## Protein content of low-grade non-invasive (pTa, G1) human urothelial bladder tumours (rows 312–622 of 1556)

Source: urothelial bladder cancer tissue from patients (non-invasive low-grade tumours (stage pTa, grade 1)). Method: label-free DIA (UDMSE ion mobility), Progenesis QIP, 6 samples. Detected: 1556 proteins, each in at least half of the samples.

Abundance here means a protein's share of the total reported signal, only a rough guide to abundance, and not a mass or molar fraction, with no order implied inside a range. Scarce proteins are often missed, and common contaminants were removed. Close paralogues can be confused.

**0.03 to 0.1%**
* A1BG (Alpha-1B-glycoprotein)
* AARS1 (Alanine--tRNA ligase, cytoplasmic)
* ABCF1 (ATP-binding cassette sub-family F member 1)
* ACAT1 (Acetyl-CoA acetyltransferase, mitochondrial)
* ACO1 (Cytoplasmic aconitate hydratase)
* ACO2 (Aconitate hydratase, mitochondrial)
* ACTBL2 (Beta-actin-like protein 2)
* ACTN3 (Alpha-actinin-3)
* ADH5 (Alcohol dehydrogenase class-3)
* AHCY (Adenosylhomocysteinase)
* AIFM1 (Apoptosis-inducing factor 1, mitochondrial)
* AK2 (Adenylate kinase 2, mitochondrial)
* AKR1C3 (Aldo-keto reductase family 1 member C3)
* AKR7L (Aflatoxin B1 aldehyde reductase member 4)
* ALDH1L1 (Cytosolic 10-formyltetrahydrofolate dehydrogenase)
* ALDOC (Fructose-bisphosphate aldolase C)
* AMACR (Alpha-methylacyl-CoA racemase)
* ANXA11 (Annexin A11)
* ANXA3 (Annexin A3)
* AOC3 (Amine oxidase [copper-containing] 3)
* AP2A1 (AP-2 complex subunit alpha-1)
* APOA1 (Apolipoprotein A-I)
* APOE (Apolipoprotein E)
* APRT (Adenine phosphoribosyltransferase)
* ARCN1 (Coatomer subunit delta)
* ARF4 (ADP-ribosylation factor 4)
* ARF5/ARL11 (ADP-ribosylation factor 5)
* ARHGAP1 (Rho GTPase-activating protein 1)
* ARHGDIA (Rho GDP-dissociation inhibitor 1)
* ARL6IP5 (PRA1 family protein 3)
* ARPC1B (Actin-related protein 2/3 complex subunit 1B)
* ARPC2 (Actin-related protein 2/3 complex subunit 2)
* ATP1A1 (Sodium/potassium-transporting ATPase subunit alpha-1)
* ATP2A2 (Sarcoplasmic/endoplasmic reticulum calcium ATPase 2)
* ATP5PO (ATP synthase peripheral stalk subunit OSCP, mitochondrial)
* AZGP1 (Zinc-alpha-2-glycoprotein)
* BCAM (Basal cell adhesion molecule)
* BHMT2 (S-methylmethionine--homocysteine S-methyltransferase BHMT2)
* BICD1 (Protein bicaudal D homolog 1)
* BIRC8 (Baculoviral IAP repeat-containing protein 8)
* C1S (Complement C1s subcomponent)
* C9 (Complement component C9)
* CA1 (Carbonic anhydrase 1)
* CALD1 (Caldesmon)
* CAND1 (Cullin-associated NEDD8-dissociated protein 1)
* CAPS (Calcyphosin)
* CAPZA1 (F-actin-capping protein subunit alpha-1)
* CAV1 (Caveolin-1)
* CCAR2 (Cell cycle and apoptosis regulator protein 2)
* CCDC112 (Coiled-coil domain-containing protein 112)
* CCDC144CP (Putative coiled-coil domain-containing protein 144C)
* CCDC18 (Coiled-coil domain-containing protein 18)
* CCDC186 (Coiled-coil domain-containing protein 186)
* CCDC57 (Coiled-coil domain-containing protein 57)
* CCDC85B (Coiled-coil domain-containing protein 85B)
* CCT6A (T-complex protein 1 subunit zeta)
* CCT8 (T-complex protein 1 subunit theta)
* CD44 (CD44 antigen)
* CDC37 (Hsp90 co-chaperone Cdc37)
* CDH1 (Cadherin-1)
* CEMIP2 (Cell surface hyaluronidase CEMIP2)
* CKAP4 (Cytoskeleton-associated protein 4)
* CLIC1 (Chloride intracellular channel protein 1)
* CMPK1 (UMP-CMP kinase)
* CNN1 (Calponin-1)
* CNN3 (Calponin-3)
* CNPY2 (Protein canopy homolog 2)
* CNTLN (Centlein)
* COL4A1 (Collagen alpha-1(IV) chain)
* COMT (Catechol O-methyltransferase)
* COPB2 (Coatomer subunit beta')
* COPG1 (Coatomer subunit gamma-1)
* CORO1C (Coronin-1C)
* COX4I1 (Cytochrome c oxidase subunit 4 isoform 1, mitochondrial)
* CPNE3 (Copine-3)
* CRACD (Capping protein-inhibiting regulator of actin dynamics)
* CS (Citrate synthase, mitochondrial)
* CSRP1 (Cysteine and glycine-rich protein 1)
* CTAG2 (Cancer/testis antigen 2)
* CTNNA2 (Catenin alpha-2)
* CTSH (Pro-cathepsin H)
* CTTN (Src substrate cortactin)
* CYB5R1 (NADH-cytochrome b5 reductase 1)
* DDOST (Dolichyl-diphosphooligosaccharide--protein glycosyltransferase 48 kDa subunit)
* DDRGK1 (DDRGK domain-containing protein 1)
* DDX1 (ATP-dependent RNA helicase DDX1)
* DDX17 (Probable ATP-dependent RNA helicase DDX17)
* DDX5 (Probable ATP-dependent RNA helicase DDX5)
* DECR1 (2,4-dienoyl-CoA reductase [(3E)-enoyl-CoA-producing], mitochondrial)
* DLD (Dihydrolipoyl dehydrogenase, mitochondrial)
* DNAJA1 (DnaJ homolog subfamily A member 1)
* DPYSL2 (Dihydropyrimidinase-related protein 2)
* DSG2 (Desmoglein-2)
* DSTN (Destrin)
* EEF1D (Elongation factor 1-delta)
* EHD2 (EH domain-containing protein 2)
* EHD4 (EH domain-containing protein 4)
* EIF4A2 (Eukaryotic initiation factor 4A-II)
* EIF4B (Eukaryotic translation initiation factor 4B)
* EIF5A/EIF5AL1 (Eukaryotic translation initiation factor 5A-1)
* ELAVL1 (ELAV-like protein 1)
* ENO3 (Beta-enolase)
* EPHX1 (Epoxide hydrolase 1)
* EPRS1 (Bifunctional glutamate/proline--tRNA ligase)
* EPS8 (Epidermal growth factor receptor kinase substrate 8)
* EPX (Eosinophil peroxidase)
* ERLIN2 (Erlin-2)
* ERP29 (Endoplasmic reticulum resident protein 29)
* ESD (S-formylglutathione hydrolase)
* ETFA (Electron transfer flavoprotein subunit alpha, mitochondrial)
* EVPL (Envoplakin)
* F9 (Coagulation factor IX)
* FBLN2 (Fibulin-2)
* FBXL19 (F-box/LRR-repeat protein 19)
* FHL1 (Four and a half LIM domains protein 1)
* FKBP1A (Peptidyl-prolyl cis-trans isomerase FKBP1A)
* FKBP4 (Peptidyl-prolyl cis-trans isomerase FKBP4)
* FLOT1 (Flotillin-1)
* FLYWCH2 (FLYWCH family member 2)
* FTH1 (Ferritin heavy chain)
* GC (Vitamin D-binding protein)
* GFAP (Glial fibrillary acidic protein)
* GFPT1 (Glutamine--fructose-6-phosphate aminotransferase [isomerizing] 1)
* GNAI2 (Guanine nucleotide-binding protein G(i) subunit alpha-2)
* GNAL (Guanine nucleotide-binding protein G(olf) subunit alpha)
* GPD1L (Glycerol-3-phosphate dehydrogenase 1-like protein)
* GPX4 (Phospholipid hydroperoxide glutathione peroxidase GPX4)
* GRB2 (Growth factor receptor-bound protein 2)
* H1-0 (Histone H1.0)
* H3Y2 (Histone H3.X)
* HADHA (Trifunctional enzyme subunit alpha, mitochondrial)
* HADHB (Trifunctional enzyme subunit beta, mitochondrial)
* HEBP1 (Heme-binding protein 1)
* HIC1 (Hypermethylated in cancer 1 protein)
* HK1 (Hexokinase-1)
* HNMT (Histamine N-methyltransferase)
* HNRNPAB (Heterogeneous nuclear ribonucleoprotein A/B)
* HNRNPCL2/HNRNPCL1/HNRNPCL3/… (Heterogeneous nuclear ribonucleoprotein C-like 2)
* HNRNPF (Heterogeneous nuclear ribonucleoprotein F)
* HNRNPH1 (Heterogeneous nuclear ribonucleoprotein H)
* HNRNPH3 (Heterogeneous nuclear ribonucleoprotein H3)
* HP/HPR (Haptoglobin)
* HP1BP3 (Heterochromatin protein 1-binding protein 3)
* HSP90AA4P (Putative heat shock protein HSP 90-alpha A4)
* HSP90AB2P (Putative heat shock protein HSP 90-beta 2)
* HSPA1A/HSPA1B (Heat shock 70 kDa protein 1A)
* HSPA4 (Heat shock 70 kDa protein 4)
* HSPE1 (10 kDa heat shock protein, mitochondrial)
* HSPH1 (Heat shock protein 105 kDa)
* IDH2 (Isocitrate dehydrogenase [NADP], mitochondrial)
* IGHG3 (Immunoglobulin heavy constant gamma 3)
* ILF2 (Interleukin enhancer-binding factor 2)
* ILVBL (2-hydroxyacyl-CoA lyase 2)
* ITGB1 (Integrin beta-1)
* KAT6A (Histone acetyltransferase KAT6A)
* KIF5B (Kinesin-1 heavy chain)
* KTN1 (Kinectin)
* LAP3 (Cytosol aminopeptidase)
* LINC02694 (Putative uncharacterized protein encoded by LINC02694)
* LRRFIP1 (Leucine-rich repeat flightless-interacting protein 1)
* LSP1 (Lymphocyte-specific protein 1)
* LTF (Lactotransferrin)
* LZTS2 (Leucine zipper putative tumor suppressor 2)
* MAP2 (Microtubule-associated protein 2)
* MAP3K15 (Mitogen-activated protein kinase kinase kinase 15)
* MARS1 (Methionine--tRNA ligase, cytoplasmic)
* MAT1A (S-adenosylmethionine synthase isoform type-1)
* MDH1 (Malate dehydrogenase, cytoplasmic)
* MECP2 (Methyl-CpG-binding protein 2)
* MFSD10 (Major facilitator superfamily domain-containing protein 10)
* MGST1 (Microsomal glutathione S-transferase 1)
* MIF (Macrophage migration inhibitory factor)
* MIPOL1 (Mirror-image polydactyly gene 1 protein)
* MPO (Myeloperoxidase)
* MPST (3-mercaptopyruvate sulfurtransferase)
* MT-CO2 (Cytochrome c oxidase subunit 2)
* MTHFD1 (C-1-tetrahydrofolate synthase, cytoplasmic)
* MX1 (Interferon-induced GTP-binding protein Mx1)
* MX2 (Interferon-induced GTP-binding protein Mx2)
* MYO1C (Unconventional myosin-Ic)
* NAP1L4 (Nucleosome assembly protein 1-like 4)
* NEFH (Neurofilament heavy polypeptide)
* NES (Nestin)
* NID2 (Nidogen-2)
* NPEPPS (Puromycin-sensitive aminopeptidase)
* NPM1 (Nucleophosmin)
* OGN (Mimecan)
* OLFM4 (Olfactomedin-4)
* ORM2 (Alpha-1-acid glycoprotein 2)
* PABPC1/PABPC1L (Polyadenylate-binding protein 1)
* PABPC4 (Polyadenylate-binding protein 4)
* PADI3 (Protein-arginine deiminase type-3)
* PCBP1 (Poly(rC)-binding protein 1)
* PCBP2 (Poly(rC)-binding protein 2)
* PCK2 (Phosphoenolpyruvate carboxykinase [GTP], mitochondrial)
* PDAP1 (28 kDa heat- and acid-stable phosphoprotein)
* PDHB (Pyruvate dehydrogenase E1 component subunit beta, mitochondrial)
* PDLIM1 (PDZ and LIM domain protein 1)
* PFKL (ATP-dependent 6-phosphofructokinase, liver type)
* PFKP (ATP-dependent 6-phosphofructokinase, platelet type)
* PGD (6-phosphogluconate dehydrogenase, decarboxylating)
* PGK2 (Phosphoglycerate kinase 2)
* PGRMC1 (Membrane-associated progesterone receptor component 1)
* PHB2 (Prohibitin-2)
* PKLR (Pyruvate kinase PKLR)
* PLCD1 (1-phosphatidylinositol 4,5-bisphosphate phosphodiesterase delta-1)
* PLS1 (Plastin-1)
* POSTN (Periostin)
* PPL (Periplakin)
* PPM1G (Protein phosphatase 1G)
* PPP1R7 (Protein phosphatase 1 regulatory subunit 7)
* PPP2R2A (Serine/threonine-protein phosphatase 2A 55 kDa regulatory subunit B alpha isoform)
* PRDX4 (Peroxiredoxin-4)
* PRMT1 (Protein arginine N-methyltransferase 1)
* PRPH (Peripherin)
* PRRX2 (Paired mesoderm homeobox protein 2)
* PSAP (Prosaposin)
* PSMA3 (Proteasome subunit alpha type-3)
* PSMA7 (Proteasome subunit alpha type-7)
* PSMB1 (Proteasome subunit beta type-1)
* PSMB5 (Proteasome subunit beta type-5)
* PSMC6 (26S proteasome regulatory subunit 10B)
* PTBP1 (Polypyrimidine tract-binding protein 1)
* PTGES3 (Prostaglandin E synthase 3)
* PTGR1 (Prostaglandin reductase 1)
* RAB14 (Ras-related protein Rab-14)
* RAB39A (Ras-related protein Rab-39A)
* RAB7A (Ras-related protein Rab-7a)
* RAP1B/RAP1BL (Ras-related protein Rap-1b)
* RBMXL1 (RNA binding motif protein, X-linked-like-1)
* RDX (Radixin)
* RFC3 (Replication factor C subunit 3)
* RHOA (Transforming protein RhoA)
* RILP (Rab-interacting lysosomal protein)
* RNH1 (Ribonuclease inhibitor)
* RPL11 (Large ribosomal subunit protein uL5)
* RPL12 (Large ribosomal subunit protein uL11)
* RPL13A/RPL13AP3 (Large ribosomal subunit protein uL13)
* RPL17 (Large ribosomal subunit protein uL22)
* RPL18A (Large ribosomal subunit protein eL20)
* RPL22 (Large ribosomal subunit protein eL22)
* RPL23 (Large ribosomal subunit protein uL14)
* RPL30 (Large ribosomal subunit protein eL30)
* RPL35A (Large ribosomal subunit protein eL33)
* RPL4 (Large ribosomal subunit protein uL4)
* RPL6 (Large ribosomal subunit protein eL6)
* RPL9 (Large ribosomal subunit protein uL6)
* RPLP0/RPLP0P6 (Large ribosomal subunit protein uL10)
* RPS10 (Small ribosomal subunit protein eS10)
* RPS12 (Small ribosomal subunit protein eS12)
* RPS13 (Small ribosomal subunit protein uS15)
* RPS14 (Small ribosomal subunit protein uS11)
* RPS15A (Small ribosomal subunit protein uS8)
* RPS17 (Small ribosomal subunit protein eS17)
* RPS19 (Small ribosomal subunit protein eS19)
* RPS2 (Small ribosomal subunit protein uS5)
* RPS5 (Small ribosomal subunit protein uS7)
* RPS6 (Small ribosomal subunit protein eS6)
* S100A11 (Protein S100-A11)
* S100A8 (Protein S100-A8)
* SAMD9 (Sterile alpha motif domain-containing protein 9)
* SDHA (Succinate dehydrogenase [ubiquinone] flavoprotein subunit, mitochondrial)
* SEC22B (Vesicle-trafficking protein SEC22b)
* SELENBP1 (Methanethiol oxidase)
* SEPTIN2 (Septin-2)
* SERBP1 (SERPINE1 mRNA-binding protein 1)
* SERPINA3 (Alpha-1-antichymotrypsin)
* SERPINB1 (Leukocyte elastase inhibitor)
* SETSIP/SET (Protein SETSIP)
* SFN (14-3-3 protein sigma)
* SFXN1 (Sideroflexin-1)
* SH3BP1/BARGIN (SH3 domain-binding protein 1)
* SORD (Sorbitol dehydrogenase)
* SPA17 (Sperm surface protein Sp17)
* SPCS2 (Signal peptidase complex subunit 2)
* SRSF1 (Serine/arginine-rich splicing factor 1)
* SSBP1 (Single-stranded DNA-binding protein, mitochondrial)
* SSH3 (Protein phosphatase Slingshot homolog 3)
* SUCLG2 (Succinate--CoA ligase [GDP-forming] subunit beta, mitochondrial)
* SYNCRIP (Heterogeneous nuclear ribonucleoprotein Q)
* TACSTD2 (Tumor-associated calcium signal transducer 2)
* TAGLN (Transgelin)
* TARS1 (Threonine--tRNA ligase 1, cytoplasmic)
* TBC1D25 (TBC1 domain family member 25)
* TMED9 (Transmembrane emp24 domain-containing protein 9)
* TMOD3 (Tropomodulin-3)
* TOMM70 (Mitochondrial import receptor subunit TOM70)
* TPM2 (Tropomyosin beta chain)
* TRAP1 (Heat shock protein 75 kDa, mitochondrial)
* TRIM25 (E3 ubiquitin/ISG15 ligase TRIM25)
* TRIM28 (Transcription intermediary factor 1-beta)
* TSGA13 (Testis-specific gene 13 protein)
* TUBA3E (Tubulin alpha-3E chain)
* TUBA4A (Tubulin alpha-4A chain)
* TUBB (Tubulin beta chain)
* TUBB3 (Tubulin beta-3 chain)
* TUBB4B (Tubulin beta-4B chain)
* TUBB8 (Tubulin beta-8 chain)
* TWF2 (Twinfilin-2)
* TXN (Thioredoxin)
* UGP2 (UTP--glucose-1-phosphate uridylyltransferase)
* UGT1A3 (UDP-glucuronosyltransferase 1A3)
* UGT1A6/UGT1A9 (UDP-glucuronosyltransferase 1A6)
* UQCRC1 (Cytochrome b-c1 complex subunit 1, mitochondrial)
* UQCRC2 (Cytochrome b-c1 complex subunit 2, mitochondrial)
* USP14 (Ubiquitin carboxyl-terminal hydrolase 14)
* USP5 (Ubiquitin carboxyl-terminal hydrolase 5)
* VDAC2 (Non-selective voltage-gated ion channel VDAC2)
* YWHAB (14-3-3 protein beta/alpha)
* YWHAG (14-3-3 protein gamma)
* YWHAQ (14-3-3 protein theta)